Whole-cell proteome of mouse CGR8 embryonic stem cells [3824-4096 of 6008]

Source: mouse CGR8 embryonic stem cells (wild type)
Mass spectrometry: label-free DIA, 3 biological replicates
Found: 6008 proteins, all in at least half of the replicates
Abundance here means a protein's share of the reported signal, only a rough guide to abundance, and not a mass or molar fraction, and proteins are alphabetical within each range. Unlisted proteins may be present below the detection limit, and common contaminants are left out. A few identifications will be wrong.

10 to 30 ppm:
Broad substrate specificity ATP-binding cassette transporter ABCG2 (Abcg2) [Q7TMS5]
Isobutyryl-CoA dehydrogenase, mitochondrial (Acad8) [Q9D7B6]
Acyl-coenzyme A thioesterase 8 (Acot8) [P58137]
Malonate--CoA ligase ACSF3, mitochondrial (Acsf3) [Q3URE1]
Beta-centractin (Actr1b) [Q8R5C5]
Actin-related protein 5 (Actr5) [Q80US4]
Probable inactive tRNA-specific adenosine deaminase-like protein 3 (Adat3) [Q6PAT0]
AF4/FMR2 family member 4 (Aff4) [Q9ESC8]
Activator of 90 kDa heat shock protein ATPase homolog 2 (Ahsa2) [Q8N9S3]
Allograft inflammatory factor 1-like (Aif1l) [Q9EQX4]
Interferon-inducible protein AIM2 (Aim2) [Q91VJ1]
A-kinase anchor protein 10, mitochondrial (Akap10) [O88845]
UDP-N-acetylglucosamine transferase subunit ALG13 (Alg13) [Q9D8C3]
Alsin (Als2) [Q920R0]
Anaphase-promoting complex subunit 7 (Anapc7) [Q9WVM3]
AP-3 complex subunit mu-2 (Ap3m2/Ap3m1) [Q8R2R9]
Amyloid beta precursor like protein 2 (Aplp2) [Q06335]
AT-rich interactive domain-containing protein 5B (Arid5b) [Q8BM75]
ADP-ribosylation factor-like protein 2 (Arl2) [Q9D0J4]
ADP-ribosylation factor-like protein 8A (Arl8a/Arl8b) [Q8VEH3]
Activating signal cointegrator 1 complex subunit 2 (Ascc2) [Q91WR3]
B-cell CLL/lymphoma 7 protein family member C (Bcl7c) [O08664]
Betaine--homocysteine S-methyltransferase 1 (Bhmt) [O35490]
Protein bicaudal D homolog 2 (Bicd2) [Q921C5]
Baculoviral IAP repeat-containing protein 5 (Birc5) [O70201]
Bromodomain-containing protein 7 (Brd7) [O88665]
Carbonic anhydrase 13 (Ca13) [Q9D6N1]
Calcium-binding and coiled-coil domain-containing protein 2 (Calcoco2) [A2A6M5]
Guided entry of tail-anchored proteins factor CAMLG (Camlg) [P49070]
Calpain small subunit 1 (Capns1) [O88456]
3-oxoacyl-[acyl-carrier-protein] reductase (Cbr4) [Q91VT4]
Coiled-coil domain-containing protein 167 (Ccdc167) [Q9D162]
Coiled-coil domain-containing protein 93 (Ccdc93) [Q7TQK5]
Cyclin-K (Ccnk) [O88874]
Cyclin-T2 (Ccnt2) [Q7TQK0]
Sororin (Cdca5) [Q9CPY3]
Cyclin-dependent kinase 5 (Cdk5) [P49615]
Threonylcarbamoyladenosine tRNA methylthiotransferase (Cdkal1) [Q91WE6]
Centrosomal protein of 170 kDa protein B (Cep170b) [Q80U49]
MICOS complex subunit Mic25 (Chchd6) [Q91VN4]
Chromodomain-helicase-DNA-binding protein 1-like (Chd1l) [Q9CXF7]
Choline kinase alpha (Chka) [O54804]
Choline/ethanolamine kinase (Chkb) [O55229]
Protein capicua homolog (Cic) [Q924A2]
Corepressor interacting with RBPJ 1 (Cir1) [Q9DA19]
Cyclin-dependent kinases regulatory subunit 1 (Cks1b) [P61025]
Mitochondrial disaggregase (Clpb) [Q60649]
Cap-specific mRNA (nucleoside-2'-O-)-methyltransferase 1 (Cmtr1) [Q9DBC3]
CCR4-NOT transcription complex subunit 7 (Cnot7) [Q60809]
Catechol O-methyltransferase domain-containing protein 1 (Comtd1) [Q8BIG7]
COP9 signalosome complex subunit 7b (Cops7b) [Q8BV13]
Carnitine O-palmitoyltransferase 1, liver isoform (Cpt1a) [P97742]
Protein disulfide isomerase Creld1 (Creld1) [Q91XD7]
Rootletin (Crocc) [Q8CJ40]
CTTNBP2 N-terminal-like protein (Cttnbp2nl) [Q99LJ0]
Dynactin subunit 4 (Dctn4) [Q8CBY8]
DET1- and DDB1-associated protein 1 (Dda1) [Q9D9Z5]
ATP-dependent DNA helicase DDX11 (Ddx11) [Q6AXC6]
Probable ATP-dependent RNA helicase DDX59 (Ddx59) [Q9DBN9]
Disco-interacting protein 2 homolog B (Dip2b) [Q3UH60]
Dystrophin (Dmd) [P11531]
DnaJ homolog subfamily B member 12 (Dnajb12) [Q9QYI4]
DnaJ homolog subfamily B member 9 (Dnajb9) [Q9QYI6]
Auxilin (Dnajc6) [Q80TZ3]
Ribonuclease 3 (Drosha) [Q5HZJ0]
tRNA-dihydrouridine(16/17) synthase [NAD(P)(+)]-like (Dus1l) [Q8C2P3]
Segment polarity protein dishevelled homolog DVL-2 (Dvl2) [Q60838]
E2F-associated phosphoprotein (Eapp) [Q5BU09]
Enoyl-CoA delta isomerase 2 (Eci2) [Q9WUR2]
Elongation factor-like GTPase 1 (Efl1) [Q8C0D5]
Probable RNA-binding protein EIF1AD (Eif1ad) [Q3THJ3]
Elongator complex protein 4 (Elp4) [Q9ER73]
Gamma-enolase (Eno2) [P17183]
Epsin-2 (Epn2) [Q8CHU3]
General transcription and DNA repair factor IIH helicase/translocase subunit XPB (Ercc3) [P49135]
Erlin-1 (Erlin1) [Q91X78]
Exocyst complex component 4 (Exoc4) [O35382]
Exocyst complex component 6B (Exoc6b) [A6H5Z3]
Fanconi anemia group I protein homolog (Fanci) [Q8K368]
FERM, ARHGEF and pleckstrin domain-containing protein 1 (Farp1) [F8VPU2]
F-box only protein 38 (Fbxo38) [Q8BMI0]
Inactive peptidyl-prolyl cis-trans isomerase FKBP6 (Fkbp6) [Q91XW8]
FAD synthase (Flad1) [Q8R123]
Formin-like protein 2 (Fmnl2) [A2APV2]
Forkhead box protein K1 (Foxk1) [P42128]
tRNA (cytidine(32)/guanosine(34)-2'-O)-methyltransferase (Ftsj1) [Q8CBC7]
Frizzled-7 (Fzd7) [Q61090]
Gem-associated protein 7 (Gemin7) [Q9CWY4]
D-glucuronyl C5-epimerase (Glce) [Q9EPS3]
Glomulin (Glmn) [Q8BZM1]
Glutaredoxin-1 (Glrx) [Q9QUH0]
Glutathione S-transferase Mu 5 (Gstm5) [P48774]
General transcription factor IIH subunit 2 (Gtf2h2) [Q9JIB4]
Beta-glucuronidase (Gusb) [P12265]
GDH/6PGL endoplasmic bifunctional protein (H6pd) [Q8CFX1]
E3 ubiquitin-protein ligase HECTD1 (Hectd1) [Q69ZR2]
3-hydroxyisobutyryl-CoA hydrolase, mitochondrial (Hibch) [Q8QZS1]
Signal peptide peptidase (Hm13) [Q9D8V0]
Protein Hook homolog 3 (Hook3) [Q8BUK6]
3-keto-steroid reductase/17-beta-hydroxysteroid dehydrogenase 7 (Hsd17b7) [O88736]
Hsp70-binding protein 1 (Hspbp1) [Q99P31]
Little elongation complex subunit 1 (Ice1) [E9Q286]
Gamma-interferon-inducible lysosomal thiol reductase (Ifi30) [Q9ESY9]
Integrator complex subunit 12 (Ints12) [Q9D168]
IQ calmodulin-binding motif-containing protein 1 (Iqcb1) [Q8BP00]
Integrin alpha-5 (Itga5) [P11688]
Integrin alpha-V (Itgav) [P43406]
Protein ITPRID2 (Itprid2) [Q922B9]
Isovaleryl-CoA dehydrogenase, mitochondrial (Ivd) [Q9JHI5]
Kelch repeat and BTB domain-containing protein 11 (Kbtbd11) [Q8BNW9]
BTB/POZ domain-containing protein KCTD5 (Kctd5) [Q8VC57]
Mast/stem cell growth factor receptor Kit (Kit) [P05532]
Krueppel-like factor 13 (Klf13) [Q9JJZ6]
Krueppel-like factor 5 (Klf5) [Q9Z0Z7]
Ragulator complex protein LAMTOR5 (Lamtor5) [Q9D1L9]
Protein LZIC (Lzic) [Q8K3C3]
Macoilin (Maco1) [Q7TQE6]
Mitogen-activated protein kinase kinase kinase 4 (Map3k4) [O08648]
Myc-associated zinc finger protein (Maz) [P56671]
Microspherule protein 1 (Mcrs1) [Q99L90]
Midkine (Mdk) [P12025]
Ribosome assembly protein METTL17, mitochondrial (Mettl17) [Q3U2U7]
rRNA N(6)-adenosine-methyltransferase METTL5 (Mettl5) [Q8K1A0]
Ubiquitin carboxyl-terminal hydrolase MINDY-1 (Mindy1) [Q76LS9]
Mitochondrial intermediate peptidase (Mipep) [A6H611]
E3 ubiquitin-protein ligase makorin-1 (Mkrn1) [Q9QXP6]
DNA mismatch repair protein Mlh1 (Mlh1) [Q9JK91]
Multiple myeloma tumor-associated protein 2 homolog (Mmtag2) [Q99LX5]
MOB-like protein phocein (Mob4) [Q6PEB6]
Mannosyl-oligosaccharide glucosidase (Mogs) [Q80UM7]
DNA-3-methyladenine glycosylase (Mpg) [Q04841]
MAGUK p55 subfamily member 7 (Mpp7) [Q8BVD5]
Large ribosomal subunit protein bL19m (Mrpl19) [Q9D338]
Large ribosomal subunit protein uL2m (Mrpl2) [Q9D773]
Large ribosomal subunit protein bL21m (Mrpl21) [Q9D1N9]
Large ribosomal subunit protein bL28m (Mrpl28) [Q9D1B9]
Large ribosomal subunit protein uL3m (Mrpl3) [Q99N95]
Large ribosomal subunit protein bL34m (Mrpl34) [Q99N91]
Large ribosomal subunit protein mL43 (Mrpl43) [Q99N89]
Large ribosomal subunit protein mL66 (Mrps18a) [Q99N85]
Small ribosomal subunit protein uS9m (Mrps9) [Q9D7N3]
Mitochondrial carrier homolog 1 (Mtch1) [Q791T5]
Transcription termination factor 3, mitochondrial (Mterf3) [Q8R3J4]
Mitochondrial nucleoid-associated protein 1 (Mtnap1) [Q6PIX9]
Methionine synthase (Mtr) [A6H5Y3]
Murinoglobulin-1 (Mug1) [P28665]
Multivesicular body subunit 12A (Mvb12a) [Q78HU3]
c-Myc-binding protein (Mycbp) [Q9EQS3]
Unconventional myosin-IXb (Myo9b) [Q9QY06]
NEDD4-binding protein 1 (N4bp1) [Q6A037]
Nuclear cap-binding protein subunit 2 (Ncbp2) [Q9CQ49]
Nicastrin (Ncstn) [P57716]
NADH dehydrogenase [ubiquinone] 1 alpha subcomplex subunit 11 (Ndufa11) [Q9D8B4]
Complex I intermediate-associated protein 30, mitochondrial (Ndufaf1) [Q9CWX2]
NADH dehydrogenase [ubiquinone] 1 beta subcomplex subunit 1 (Ndufb1) [P0DN34]
NADH dehydrogenase [ubiquinone] 1 subunit C2 (Ndufc2) [Q9CQ54]
Nucleolus and neural progenitor protein (Nepro) [Q8R2U2]
Protein NipSnap homolog 2 (Nipsnap2) [O55126]
Nuclear exosome regulator NRDE2 (Nrde2) [Q80XC6]
Non-structural maintenance of chromosomes element 1 homolog (Nsmce1) [Q9D720]
Non-structural maintenance of chromosomes element 4 (Nsmce4a) [G3XA30]
5'-nucleotidase domain-containing protein 1 (Nt5dc1) [Q8C5P5]
Uridine diphosphate glucose pyrophosphatase NUDT14 (Nudt14) [Q9D142]
Inositol polyphosphate 5-phosphatase OCRL (Ocrl) [Q6NVF0]
Origin recognition complex subunit 5 (Orc5) [Q9WUV0]
Succinyl-CoA:3-ketoacid coenzyme A transferase 1, mitochondrial (Oxct1) [Q9D0K2]
Platelet-activating factor acetylhydrolase IB subunit alpha2 (Pafah1b2) [Q61206]
4'-phosphopantetheine phosphatase (Pank4) [Q80YV4]
Pterin-4-alpha-carbinolamine dehydratase 2 (Pcbd2) [Q9CZL5]
PCI domain-containing protein 2 (Pcid2) [Q8BFV2]
Peflin (Pef1) [Q8BFY6]
Profilin-2 (Pfn2) [Q9JJV2]
PHD and RING finger domain-containing protein 1 (Phrf1) [A6H619]
GPI-anchor transamidase component PIGT (Pigt) [Q8BXQ2]
Phospholipid transfer protein (Pltp) [P55065]
Plexin-A1 (Plxna1) [P70206]
Patatin-like phospholipase domain-containing protein 6 (Pnpla6) [Q3TRM4]
Protein O-glucosyltransferase 2 (Poglut2) [Q9JHP7]
DNA polymerase epsilon catalytic subunit A (Pole) [Q9WVF7]
DNA-directed RNA polymerase III subunit RPC2 (Polr3b) [P59470]
Phosphopantothenate--cysteine ligase (Ppcs) [Q8VDG5]
Serine/threonine-protein phosphatase 2A 55 kDa regulatory subunit B delta isoform (Ppp2r2d) [Q925E7]
Serine/threonine-protein phosphatase 2A 56 kDa regulatory subunit alpha isoform (Ppp2r5a) [Q6PD03]
Palmitoyl-protein thioesterase 1 (Ppt1) [O88531]
PRA1 family protein 2 (Praf2) [Q9JIG8]
Lysosomal Pro-X carboxypeptidase (Prcp) [Q7TMR0]
PR domain zinc finger protein 10 (Prdm10) [Q3UTQ7]
Protein arginine N-methyltransferase 3 (Prmt3) [Q922H1]
Pre-mRNA-splicing factor 18 (Prpf18) [Q8BM39]
Proline-rich protein 12 (Prr12) [E9PYL2]
Protein PRRC1 (Prrc1) [Q3UPH1]
Glycogen phosphorylase, brain form (Pygb) [Q8CI94]
Uncharacterized protein CXorf38 homolog (Q8C5K5)
UPF0690 protein C1orf52 homolog (Q9CWU4)
Glutamyl-tRNA(Gln) amidotransferase subunit A, mitochondrial (Qrsl1) [Q9CZN8]
R3H domain-containing 1 (R3hdm1) [E9Q9Q2]
Ras-related protein Rab-21 (Rab21) [P35282]
Rab GTPase-binding effector protein 1 (Rabep1) [O35551]
DNA repair and recombination protein RAD54-like (Rad54l) [P70270]
RNA-binding motif, single-stranded-interacting protein 2 (Rbms2) [Q8VC70]
RAB11-binding protein RELCH (Relch) [Q148V7]
DNA-binding protein RFX2 (Rfx2) [P48379]
RAB6A-GEF complex partner protein 2 (Rgp1) [Q8BHT7]
Serine/threonine-protein kinase RIO3 (Riok3) [Q9DBU3]
mRNA-capping enzyme (Rngtt) [O55236]
Protein XRP2 (Rp2) [Q9EPK2]
RNA polymerase II-associated protein 1 (Rpap1) [Q80TE0]
Ribosomal protein S6 kinase beta-1 (Rps6kb1) [Q8BSK8]
Sal-like protein 1 (Sall1) [Q9ER74]
N-terminal kinase-like protein (Scyl1) [Q9EQC5]
Signal peptidase complex catalytic subunit SEC11A (Sec11a) [Q9R0P6]
Methanethiol oxidase (Selenbp1) [P17563]
Selenoprotein F (Selenof) [Q9ERR7]
Selenoprotein S (Selenos) [Q9BCZ4]
Septin-8 (Septin8) [Q8CHH9]
Histone-lysine N-methyltransferase SETD2 (Setd2) [E9Q5F9]
Probable helicase senataxin (Setx) [A2AKX3]
Solute carrier family 12 member 4 (Slc12a4) [Q9JIS8]
Long-chain fatty acid transport protein 4 (Slc27a4) [Q91VE0]
Serine/threonine-protein kinase SMG1 (Smg1) [Q8BKX6]
U4/U6.U5 small nuclear ribonucleoprotein 27 kDa protein (Snrnp27) [Q8K194]
Sorting nexin-16 (Snx16) [Q8C080]
Sorting nexin-17 (Snx17) [Q8BVL3]
Sperm-associated antigen 5 (Spag5) [Q7TME2]
Spastin (Spast) [Q9QYY8]
Kinetochore protein Spc24 (Spc24) [Q9D083]
Serine palmitoyltransferase 2 (Sptlc2) [P97363]
Proto-oncogene tyrosine-protein kinase Src (Src/Yes1) [P05480]
SLIT-ROBO Rho GTPase-activating protein 2 (Srgap2) [Q91Z67]
Sorcin (Sri) [Q6P069]
Translocon-associated protein subunit delta (Ssr4) [Q62186]
Cohesin subunit SA-1 (Stag1) [Q9D3E6]
Striatin-4 (Strn4) [P58404]
Histone-lysine N-methyltransferase SUV39H2 (Suv39h2) [Q9EQQ0]
Synapse-associated protein 1 (Syap1) [Q9D5V6]
Transport and Golgi organization protein 6 homolog (Tango6) [Q8C3S2]
Testis-expressed protein 264 homolog (Tex264) [E9Q137]
THO complex subunit 5 homolog (Thoc5) [Q8BKT7]
Transmembrane and coiled-coil domain-containing protein 6 (Tmco6) [Q8BQX5]
Transmembrane emp24 domain-containing protein 5 (Tmed5) [Q9CXE7]
Transmembrane protein 11, mitochondrial (Tmem11) [Q8BK08]
Transmembrane protein 120A (Tmem120a) [Q8C1E7]
Putative divalent cation/proton antiporter TMEM165 (Tmem165) [P52875]
Target of EGR1 protein 1 (Toe1) [Q9D2E2]
Tonsoku-like protein (Tonsl) [Q6NZL6]
Torsin-2A (Tor2a) [Q8R1J9]
Apoptosis-stimulating of p53 protein 2 (Tp53bp2) [Q8CG79]
Trafficking protein particle complex subunit 11 (Trappc11) [B2RXC1]
tRNA (guanine(27)-N(2))-dimethyltransferase (Trmt1l) [A2RSY6]
Pseudouridylate synthase TRUB1 (Trub1) [Q8C0D0]
tRNA-splicing endonuclease subunit Sen15 (Tsen15) [Q8R3W5]
Thioredoxin, mitochondrial (Txn2) [P97493]
S-adenosyl-L-methionine-dependent tRNA 4-demethylwyosine synthase TYW1 (Tyw1) [Q8BJM7]
Ubiquitin-conjugating enzyme E2 A (Ube2a) [Q9Z255]
Ubiquitin-conjugating enzyme E2 C (Ube2c) [Q9D1C1]
Ubiquitin-conjugating enzyme E2 variant 1 (Ube2v1) [Q9CZY3]
Ubiquitin carboxyl-terminal hydrolase 24 (Usp24) [B1AY13]
Protein virilizer homolog (Virma) [A2AIV2]
Intermembrane lipid transfer protein VPS13C (Vps13c) [Q8BX70]
Vacuolar protein sorting-associated protein 45 (Vps45) [P97390]
Vacuolar protein sorting-associated protein 54 (Vps54) [Q5SPW0]
WD repeat domain phosphoinositide-interacting protein 2 (Wipi2) [Q80W47]
5'-3' exoribonuclease 1 (Xrn1) [P97789]
3'-5' RNA helicase YTHDC2 (Ythdc2) [B2RR83]
Zinc finger C2HC domain-containing protein 1A (Zc2hc1a) [Q8BJH1]
Zinc finger CCCH type-containing 7B (Zc3h7b) [F8VPP8]
Palmitoyltransferase ZDHHC20 (Zdhhc20) [Q5Y5T1]
Zinc finger protein 809 (Zfp809) [G3X9G7]
Zinc finger protein 980 (Zfp980) [A2A9J5]
Zinc finger matrin-type protein 3 (Zmat3) [O54836]
DBIRD complex subunit ZNF326 (Znf326) [O88291]
Zinc finger protein 655 (Znf655) [Q9CZP3]
Zinc finger ZZ-type and EF-hand domain-containing protein 1 (Zzef1) [Q5SSH7]